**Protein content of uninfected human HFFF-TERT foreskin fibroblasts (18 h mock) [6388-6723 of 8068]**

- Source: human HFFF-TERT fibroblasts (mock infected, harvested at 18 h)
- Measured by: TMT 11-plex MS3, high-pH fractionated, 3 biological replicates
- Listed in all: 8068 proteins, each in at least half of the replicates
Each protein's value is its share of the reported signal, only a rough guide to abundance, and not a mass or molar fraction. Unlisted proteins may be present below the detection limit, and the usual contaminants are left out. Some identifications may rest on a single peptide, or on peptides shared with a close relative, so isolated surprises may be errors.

rank	gene	protein	amount (ppm)	seen in
6388	MED6	Mediator of RNA polymerase II transcription subunit 6	15	3/3
6389	SLC43A3	Equilibrative nucleobase transporter 1	15	3/3
6390	SZT2	KICSTOR complex protein SZT2	15	3/3
6391	PIP4P1	Type 1 phosphatidylinositol 4,5-bisphosphate 4-phosphatase	15	3/3
6392	KIF18B	Kinesin-like protein KIF18B	15	3/3
6393	SNCA	Alpha-synuclein	14	3/3
6394	MITD1	MIT domain-containing protein 1	14	2/3
6395	N4BP2	NEDD4-binding protein 2	14	3/3
6396	FBH1	F-box DNA helicase 1	14	3/3
6397	ZSCAN26	Zinc finger and SCAN domain-containing protein 26	14	2/3
6398	ADCY3	Adenylate cyclase type 3	14	3/3
6399	SPOP	Speckle-type POZ protein	14	3/3
6400	NAGPA	N-acetylglucosamine-1-phosphodiester alpha-N-acetylglucosaminidase	14	2/3
6401	SCAND1	SCAN domain-containing protein 1	14	3/3
6402	UQCRQ	Cytochrome b-c1 complex subunit 8	14	3/3
6403	TRIM37	E3 ubiquitin-protein ligase TRIM37	14	3/3
6404	MATN2	Matrilin-2	14	3/3
6405	ICE1	Little elongation complex subunit 1	14	3/3
6406	SIAE	Sialate O-acetylesterase	14	3/3
6407	OPLAH	5-oxoprolinase	14	3/3
6408	SENP5	Sentrin-specific protease 5	14	2/3
6409	LRRC1	Leucine-rich repeat-containing protein 1	14	3/3
6410	MPP2	MAGUK p55 subfamily member 2	14	3/3
6411	DNPH1	5-hydroxymethyl-dUMP N-hydrolase	14	3/3
6412	STC2	Stanniocalcin-2	14	3/3
6413	CCSER2	Serine-rich coiled-coil domain-containing protein 2	14	2/3
6414	ATP8B2	Phospholipid-transporting ATPase ID	14	3/3
6415	SHPRH	E3 ubiquitin-protein ligase SHPRH	14	3/3
6416	MRPL34	Large ribosomal subunit protein bL34m	14	3/3
6417	ATN1	Atrophin-1	14	2/3
6418	SMIM13	Small integral membrane protein 13	14	3/3
6419	DLG3	Disks large homolog 3	14	3/3
6420	DHDDS	Dehydrodolichyl diphosphate synthase complex subunit DHDDS	14	3/3
6421	ZNF597	Zinc finger protein 597	14	3/3
6422	RC3H1	Roquin-1	14	3/3
6423	GLI3	Transcriptional activator GLI3	14	2/3
6424	REL	Proto-oncogene c-Rel	14	2/3
6425	ELP5	Elongator complex protein 5	14	3/3
6426	JADE1	Protein Jade-1	14	2/3
6427	FAM83D	Protein FAM83D	14	3/3
6428	KLHL7	Kelch-like protein 7	14	3/3
6429	ADAMTS7	A disintegrin and metalloproteinase with thrombospondin motifs 7	14	2/3
6430	CHD7	Chromodomain-helicase-DNA-binding protein 7	14	3/3
6431	TOMM6	Mitochondrial import receptor subunit TOM6 homolog	14	3/3
6432	RBM23	Probable RNA-binding protein 23	14	3/3
6433	GPR180	Integral membrane protein GPR180	14	3/3
6434	ANKRD40	Ankyrin repeat domain-containing protein 40	14	3/3
6435	MED21	Mediator of RNA polymerase II transcription subunit 21	14	3/3
6436	NCOA6	Nuclear receptor coactivator 6	14	3/3
6437	PLGRKT	Plasminogen receptor (KT)	14	3/3
6438	UBTD2	Ubiquitin domain-containing protein 2	14	3/3
6439	CLEC11A	C-type lectin domain family 11 member A	14	3/3
6440	RBL2	Retinoblastoma-like protein 2	14	3/3
6441	CD58	Lymphocyte function-associated antigen 3	14	3/3
6442	GNG2	Guanine nucleotide-binding protein G(I)/G(S)/G(O) subunit gamma-2	14	3/3
6443	SUSD5	Sushi domain-containing protein 5	14	3/3
6444	PRELID1	PRELI domain-containing protein 1, mitochondrial	14	2/3
6445	RNF146	E3 ubiquitin-protein ligase RNF146	14	3/3
6446	GPBP1	Vasculin	14	3/3
6447	YRDC	Threonylcarbamoyl-AMP synthase	14	3/3
6448	FBXW5	F-box/WD repeat-containing protein 5	14	3/3
6449	ADAMTS16	A disintegrin and metalloproteinase with thrombospondin motifs 16	14	3/3
6450	SURF2	Surfeit locus protein 2	14	3/3
6451	VGLL4	Transcription cofactor vestigial-like protein 4	14	3/3
6452	H3-3A	Histone H3.3	14	3/3
6453	PPP3CC	Serine/threonine-protein phosphatase 2B catalytic subunit gamma isoform	14	3/3
6454	DUSP14	Dual specificity protein phosphatase 14	14	3/3
6455	UGCG	Ceramide glucosyltransferase	14	3/3
6456	PTX3	Pentraxin-related protein PTX3	14	3/3
6457	ENTPD5	Nucleoside diphosphate phosphatase ENTPD5	14	3/3
6458	LMF1	Lipase maturation factor 1	14	2/3
6459	CNNM3	Metal transporter CNNM3	14	3/3
6460	TMED8	Protein TMED8	14	2/3
6461	ZBTB40	Zinc finger and BTB domain-containing protein 40	14	2/3
6462	RHOBTB3	Rho-related BTB domain-containing protein 3	14	2/3
6463	SHB	SH2 domain-containing adapter protein B	14	2/3
6464	TMEM97	Sigma intracellular receptor 2	14	3/3
6465	IFT57	Intraflagellar transport protein 57 homolog	14	3/3
6466	CFAP97	Cilia- and flagella-associated protein 97	14	3/3
6467	ATG14	Beclin 1-associated autophagy-related key regulator	14	3/3
6468	RWDD1	RWD domain-containing protein 1	14	3/3
6469	RTL8C	Retrotransposon Gag-like protein 8C	14	3/3
6470	ADARB1	Double-stranded RNA-specific editase 1	14	3/3
6471	ZBTB10	Zinc finger and BTB domain-containing protein 10	14	3/3
6472	BTG3	Protein BTG3	14	2/3
6473	ADSS1	Adenylosuccinate synthetase isozyme 1	14	3/3
6474	SYDE2	Rho GTPase-activating protein SYDE2	14	3/3
6475	RAB29	Ras-related protein Rab-7L1	14	3/3
6476	SPRY4	Protein sprouty homolog 4	14	3/3
6477	GLRX5	Glutaredoxin-related protein 5, mitochondrial	14	2/3
6478	GNPTG	N-acetylglucosamine-1-phosphotransferase subunit gamma	14	3/3
6479	C1GALT1C1	C1GALT1-specific chaperone 1	14	3/3
6480	NFYB	Nuclear transcription factor Y subunit beta	14	3/3
6481	TMEM68	DGAT1/2-independent enzyme synthesizing storage lipids	14	3/3
6482	EMP3	Epithelial membrane protein 3	14	2/3
6483	NTHL1	Endonuclease III-like protein 1	14	3/3
6484	TSPYL4	Testis-specific Y-encoded-like protein 4	14	3/3
6485	TMT1A	Thiol S-methyltransferase TMT1A	14	2/3
6486	LPCAT1	Lysophosphatidylcholine acyltransferase 1	14	3/3
6487	WWP1	NEDD4-like E3 ubiquitin-protein ligase WWP1	14	3/3
6488	FOXJ2	Forkhead box protein J2	14	3/3
6489	BET1L	BET1-like protein	14	3/3
6490	RPAP1	RNA polymerase II-associated protein 1	14	3/3
6491	S100A2	Protein S100-A2	14	3/3
6492	TOM1L1	TOM1-like protein 1	14	3/3
6493	AFF1	AF4/FMR2 family member 1	13	3/3
6494	KLHL42	Kelch-like protein 42	13	3/3
6495	TFB1M	Dimethyladenosine transferase 1, mitochondrial	13	3/3
6496	PDE6D	Retinal rod rhodopsin-sensitive cGMP 3',5'-cyclic phosphodiesterase subunit delta	13	2/3
6497	KCNAB2	Voltage-gated potassium channel subunit beta-2	13	2/3
6498	GEMIN2	Gem-associated protein 2	13	3/3
6499	CEBPG	CCAAT/enhancer-binding protein gamma	13	3/3
6500	CEP85	Centrosomal protein of 85 kDa	13	3/3
6501	RBKS	Ribokinase	13	3/3
6502	SIX4	Homeobox protein SIX4	13	3/3
6503	IGDCC4	Immunoglobulin superfamily DCC subclass member 4	13	2/3
6504	GPN1	GPN-loop GTPase 1	13	3/3
6505	KIAA0319L	Dyslexia-associated protein KIAA0319-like protein	13	3/3
6506	COQ9	Ubiquinone biosynthesis protein COQ9, mitochondrial	13	3/3
6507	MED28	Mediator of RNA polymerase II transcription subunit 28	13	3/3
6508	CEP120	Centrosomal protein of 120 kDa	13	3/3
6509	AGTPBP1	Cytosolic carboxypeptidase 1	13	3/3
6510	SEPSECS	O-phosphoseryl-tRNA(Sec) selenium transferase	13	3/3
6511	KIF3C	Kinesin-like protein KIF3C	13	3/3
6512	ANK3	Ankyrin-3	13	3/3
6513	BLOC1S4	Biogenesis of lysosome-related organelles complex 1 subunit 4	13	2/3
6514	ATG2A	Autophagy-related protein 2 homolog A	13	3/3
6515	RIOX1	Ribosomal oxygenase 1	13	3/3
6516	OSMR	Oncostatin-M-specific receptor subunit beta	13	3/3
6517	ARL6IP6	ADP-ribosylation factor-like protein 6-interacting protein 6	13	3/3
6518	CNOT8	CCR4-NOT transcription complex subunit 8	13	3/3
6519	ANGEL2	Protein angel homolog 2	13	3/3
6520	RIT1	GTP-binding protein Rit1	13	3/3
6521	ATP9B	Probable phospholipid-transporting ATPase IIB	13	3/3
6522	MED7	Mediator of RNA polymerase II transcription subunit 7	13	3/3
6523	DHRS11	Dehydrogenase/reductase SDR family member 11	13	3/3
6524	MYADM	Myeloid-associated differentiation marker	13	3/3
6525	PDZD11	PDZ domain-containing protein 11	13	3/3
6526	SOX6	Transcription factor SOX-6	13	3/3
6527	PLPP1	Phospholipid phosphatase 1	13	2/3
6528	PYCARD	Apoptosis-associated speck-like protein containing a CARD	13	3/3
6529	CDKN1A	Cyclin-dependent kinase inhibitor 1	13	3/3
6530	SIPA1L2	Signal-induced proliferation-associated 1-like protein 2	13	2/3
6531	POLD4	DNA polymerase delta subunit 4	13	3/3
6532	UBE2Q2	Ubiquitin-conjugating enzyme E2 Q2	13	3/3
6533	TGFBR2	TGF-beta receptor type-2	13	3/3
6534	CYTH2	Cytohesin-2	13	3/3
6535	GM2A	Ganglioside GM2 activator	13	3/3
6536	PIGA	Phosphatidylinositol N-acetylglucosaminyltransferase subunit A	13	3/3
6537	PANK3	Pantothenate kinase 3	13	3/3
6538	KANSL1	KAT8 regulatory NSL complex subunit 1	13	3/3
6539	IER3IP1	Immediate early response 3-interacting protein 1	13	3/3
6540	SLC35C1	GDP-fucose transporter 1	13	3/3
6541	TENT5A	Terminal nucleotidyltransferase 5A	13	3/3
6542	GPR89A	Golgi pH regulator A	13	3/3
6543	NDUFC1	NADH dehydrogenase [ubiquinone] 1 subunit C1, mitochondrial	13	3/3
6544	PRKCG	Protein kinase C gamma type	13	2/3
6545	ADAT2	tRNA-specific adenosine deaminase 2	13	3/3
6546	BIN3	Bridging integrator 3	13	3/3
6547	TMCO1	Calcium load-activated calcium channel	13	3/3
6548	LRP10	Low-density lipoprotein receptor-related protein 10	13	3/3
6549	CCNDBP1	Cyclin-D1-binding protein 1	13	2/3
6550	ADISSP	Adipose-secreted signaling protein	13	3/3
6551	TRIM41	E3 ubiquitin-protein ligase TRIM41	13	3/3
6552	BRWD1	Bromodomain and WD repeat-containing protein 1	13	3/3
6553	DUSP10	Dual specificity protein phosphatase 10	13	3/3
6554	BCL7A	B-cell CLL/lymphoma 7 protein family member A	13	3/3
6555	APBA1	Amyloid-beta A4 precursor protein-binding family A member 1	13	2/3
6556	NRGN	Neurogranin	13	2/3
6557	CCNY	Cyclin-Y	13	3/3
6558	ZFX	Zinc finger X-chromosomal protein	13	3/3
6559	KIAA2013	Uncharacterized protein KIAA2013	13	3/3
6560	SLC12A5	Solute carrier family 12 member 5	13	2/3
6561	SERGEF	Secretion-regulating guanine nucleotide exchange factor	13	3/3
6562	JTB	Protein JTB	13	3/3
6563	ZNF24	Zinc finger protein 24	13	3/3
6564	PPP2R3B	Serine/threonine-protein phosphatase 2A regulatory subunit B'' subunit beta	13	3/3
6565	MTNAP1	Mitochondrial nucleoid-associated protein 1	13	3/3
6566	GRAMD1B	Protein Aster-B	13	3/3
6567	CREB5	Cyclic AMP-responsive element-binding protein 5	13	3/3
6568	TPRN	Taperin	13	3/3
6569	GRIK2	Glutamate receptor ionotropic, kainate 2	13	2/3
6570	STARD9	StAR-related lipid transfer protein 9	13	3/3
6571	PLSCR1	Phospholipid scramblase 1	13	3/3
6572	THEM4	Acyl-coenzyme A thioesterase THEM4	13	3/3
6573	CENPS	Centromere protein S	13	3/3
6574	FHIP1B	FHF complex subunit HOOK-interacting protein 1B	13	3/3
6575	FBXO3	F-box only protein 3	13	2/3
6576	FSAF1	40S small subunit processome assembly factor 1	13	3/3
6577	UQCC6	Ubiquinol-cytochrome c reductase complex assembly factor 6	13	2/3
6578	MTG1	Mitochondrial ribosome-associated GTPase 1	13	3/3
6579	NUFIP1	FMR1-interacting protein NUFIP1	13	3/3
6580	CLK3	Dual specificity protein kinase CLK3	13	3/3
6581	PBX2	Pre-B-cell leukemia transcription factor 2	13	3/3
6582	LCMT2	tRNA wybutosine-synthesizing protein 4	13	3/3
6583	EFEMP2	EGF-containing fibulin-like extracellular matrix protein 2	13	3/3
6584	ANAPC13	Anaphase-promoting complex subunit 13	13	3/3
6585	MMAA	Methylmalonic aciduria type A protein, mitochondrial	13	3/3
6586	ULBP3	UL16-binding protein 3	13	2/3
6587	TMEM51	Transmembrane protein 51	13	2/3
6588	CGN	Cingulin	13	2/3
6589	PEDS1	Plasmanylethanolamine desaturase 1	13	2/3
6590	IFIT2	Interferon-induced protein with tetratricopeptide repeats 2	13	3/3
6591	SH3BP2	SH3 domain-binding protein 2	13	2/3
6592	JUN	Transcription factor Jun	13	3/3
6593	ELOVL1	Very long chain fatty acid elongase 1	13	2/3
6594	SIK2	Serine/threonine-protein kinase SIK2	13	3/3
6595	TNNI3K	Serine/threonine-protein kinase TNNI3K	13	3/3
6596	LYRM4	LYR motif-containing protein 4	13	3/3
6597	UNG	Uracil-DNA glycosylase	13	3/3
6598	UPRT	Uracil phosphoribosyltransferase homolog	13	3/3
6599	BNIP3	BCL2/adenovirus E1B 19 kDa protein-interacting protein 3	13	3/3
6600	LZTR1	Leucine-zipper-like transcriptional regulator 1	13	3/3
6601	CCNT2	Cyclin-T2	13	3/3
6602	RAD9A	Cell cycle checkpoint control protein RAD9A	13	3/3
6603	TUBG1	Tubulin gamma-1 chain	13	3/3
6604	SLC5A3	Sodium/myo-inositol cotransporter	13	3/3
6605	SP4	Transcription factor Sp4	13	3/3
6606	NGRN	Neugrin	13	3/3
6607	HSF2	Heat shock factor protein 2	13	3/3
6608	AZI2	5-azacytidine-induced protein 2	13	3/3
6609	ASH1L	Histone-lysine N-methyltransferase ASH1L	13	3/3
6610	SLC20A1	Sodium-dependent phosphate transporter 1	13	2/3
6611	PIK3CB	Phosphatidylinositol 4,5-bisphosphate 3-kinase catalytic subunit beta isoform	13	3/3
6612	RBFA	Putative ribosome-binding factor A, mitochondrial	13	3/3
6613	GEM	GTP-binding protein GEM	13	3/3
6614	ATP8B3	Phospholipid-transporting ATPase IK	13	3/3
6615	RNF115	E3 ubiquitin-protein ligase RNF115	13	3/3
6616	NPR2	Atrial natriuretic peptide receptor 2	13	3/3
6617	ERICH1	Glutamate-rich protein 1	13	3/3
6618	CPAP	Centrosomal P4.1-associated protein	12	3/3
6619	SNRK	SNF-related serine/threonine-protein kinase	12	3/3
6620	COA5	Cytochrome c oxidase assembly factor 5	12	3/3
6621	TTC38	Tetratricopeptide repeat protein 38	12	3/3
6622	SHQ1	Protein SHQ1 homolog	12	3/3
6623	XYLT1	Xylosyltransferase 1	12	3/3
6624	MIEF1	Mitochondrial dynamics protein MIEF1	12	3/3
6625	SEPHS2	Selenide, water dikinase 2	12	3/3
6626	ATAD2B	ATPase family AAA domain-containing protein 2B	12	3/3
6627	MAPKAPK3	MAP kinase-activated protein kinase 3	12	3/3
6628	ENTPD6	Ectonucleoside triphosphate diphosphohydrolase 6	12	3/3
6629	KCTD21	BTB/POZ domain-containing protein KCTD21	12	3/3
6630	LDB1	LIM domain-binding protein 1	12	3/3
6631	DSTYK	Dual serine/threonine and tyrosine protein kinase	12	3/3
6632	OTULINL	Inactive ubiquitin thioesterase OTULINL	12	3/3
6633	DMAC2	Distal membrane-arm assembly complex protein 2	12	3/3
6634	RPL26L1	Ribosomal protein uL24-like	12	2/3
6635	SHC3	SHC-transforming protein 3	12	2/3
6636	KDM4A	Lysine-specific demethylase 4A	12	3/3
6637	LARP1B	La-related protein 1B	12	3/3
6638	LRRC20	Leucine-rich repeat-containing protein 20	12	2/3
6639	RABAC1	Prenylated Rab acceptor protein 1	12	3/3
6640	GNPTAB	N-acetylglucosamine-1-phosphotransferase subunits alpha/beta	12	3/3
6641	KIF18A	Kinesin-like protein KIF18A	12	3/3
6642	SHKBP1	SH3KBP1-binding protein 1	12	3/3
6643	HAUS5	HAUS augmin-like complex subunit 5	12	3/3
6644	KEAP1	Kelch-like ECH-associated protein 1	12	3/3
6645	TBC1D22B	TBC1 domain family member 22B	12	3/3
6646	TINF2	TERF1-interacting nuclear factor 2	12	3/3
6647	DROSHA	Ribonuclease 3	12	2/3
6648	CMIP	C-Maf-inducing protein	12	2/3
6649	ZNF777	Zinc finger protein 777	12	2/3
6650	TMEM62	Transmembrane protein 62	12	3/3
6651	TMEM41B	Transmembrane protein 41B	12	3/3
6652	GPR176	G-protein coupled receptor 176	12	2/3
6653	RHOQ	Rho-related GTP-binding protein RhoQ	12	3/3
6654	PDE6C	Cone cGMP-specific 3',5'-cyclic phosphodiesterase subunit alpha'	12	3/3
6655	PAAT	ATPase PAAT	12	3/3
6656	MAD2L1BP	MAD2L1-binding protein	12	3/3
6657	NADK	NAD kinase	12	3/3
6658	NCOA2	Nuclear receptor coactivator 2	12	3/3
6659	TMEM33	Transmembrane protein 33	12	3/3
6660	RNF7	RING-box protein 2	12	3/3
6661	CENPW	Centromere protein W	12	2/3
6662	TRAPPC14	Trafficking protein particle complex subunit 14	12	3/3
6663	D2HGDH	D-2-hydroxyglutarate dehydrogenase, mitochondrial	12	3/3
6664	STK17A	Serine/threonine-protein kinase 17A	12	3/3
6665	NUDT11	Diphosphoinositol polyphosphate phosphohydrolase 3-beta	12	2/3
6666	HSCB	Iron-sulfur cluster co-chaperone protein HscB	12	2/3
6667	GEMIN7	Gem-associated protein 7	12	2/3
6668	HERPUD1	Homocysteine-responsive endoplasmic reticulum-resident ubiquitin-like domain member 1 protein	12	3/3
6669	ID1	DNA-binding protein inhibitor ID-1	12	3/3
6670	SNX21	Sorting nexin-21	12	3/3
6671	CCDC8	Coiled-coil domain-containing protein 8	12	3/3
6672	LRRC45	Leucine-rich repeat-containing protein 45	12	3/3
6673	VPS13A	Intermembrane lipid transfer protein VPS13A	12	2/3
6674	XIRP2	Xin actin-binding repeat-containing protein 2	12	3/3
6675	METTL15	12S rRNA N(4)-cytidine methyltransferase METTL15	12	3/3
6676	PCYOX1L	Prenylcysteine oxidase 1-like	12	3/3
6677	HLA-E	HLA class I histocompatibility antigen, alpha chain E	12	3/3
6678	TGIF1	Homeobox protein TGIF1	12	2/3
6679	VPS37C	Vacuolar protein sorting-associated protein 37C	12	3/3
6680	GSTM4	Glutathione S-transferase Mu 4	12	3/3
6681	TUSC3	Dolichyl-diphosphooligosaccharide--protein glycosyltransferase subunit TUSC3	12	3/3
6682	NLRP1	NACHT, LRR and PYD domains-containing protein 1	12	2/3
6683	TRABD	TraB domain-containing protein	12	3/3
6684	WARS2	Tryptophan--tRNA ligase, mitochondrial	12	3/3
6685	IQCB1	IQ calmodulin-binding motif-containing protein 1	12	3/3
6686	PKNOX1	Homeobox protein PKNOX1	12	2/3
6687	MKX	Homeobox protein Mohawk	12	3/3
6688	THAP12	52 kDa repressor of the inhibitor of the protein kinase	12	3/3
6689	RTKN	Rhotekin	12	2/3
6690	PANK2	Pantothenate kinase 2, mitochondrial	12	3/3
6691	CCDC127	Coiled-coil domain-containing protein 127	12	2/3
6692	AXIN1	Axin-1	12	3/3
6693	PTPRA	Receptor-type tyrosine-protein phosphatase alpha	12	3/3
6694	PRRX2	Paired mesoderm homeobox protein 2	12	2/3
6695	NHS	Actin remodeling regulator NHS	12	2/3
6696	C6orf47	Uncharacterized protein C6orf47	12	3/3
6697	AMOT	Angiomotin	12	3/3
6698	MAFF	Transcription factor MafF	12	2/3
6699	PIAS4	E3 SUMO-protein ligase PIAS4	12	2/3
6700	BTD	Biotinidase	12	2/3
6701	LMO4	LIM domain transcription factor LMO4	12	3/3
6702	EMC6	ER membrane protein complex subunit 6	12	2/3
6703	CKB	Creatine kinase B-type	12	3/3
6704	HTRA2	Serine protease HTRA2, mitochondrial	12	3/3
6705	C15orf40	UPF0235 protein C15orf40	12	2/3
6706	PLA2G12A	Group XIIA secretory phospholipase A2	12	3/3
6707	DUSP11	RNA/RNP complex-1-interacting phosphatase	12	3/3
6708	NELL2	Protein kinase C-binding protein NELL2	12	3/3
6709	TIMP1	Metalloproteinase inhibitor 1	12	3/3
6710	ACTR6	Actin-related protein 6	12	3/3
6711	KAZN	Kazrin	12	3/3
6712	LGALSL	Galectin-related protein	12	3/3
6713	FPGT	Fucose-1-phosphate guanylyltransferase	11	3/3
6714	DHX34	Probable ATP-dependent RNA helicase DHX34	11	3/3
6715	AP4S1	AP-4 complex subunit sigma-1	11	2/3
6716	NOP10	H/ACA ribonucleoprotein complex subunit 3	11	2/3
6717	IRS2	Insulin receptor substrate 2	11	3/3
6718	SCAI	Protein SCAI	11	3/3
6719	RAB5IF	GEL complex subunit OPTI	11	3/3
6720	SLC16A2	Monocarboxylate transporter 8	11	3/3
6721	HECA	Headcase protein homolog	11	2/3
6722	HJURP	Holliday junction recognition protein	11	3/3
6723	CERS6	Ceramide synthase 6	11	2/3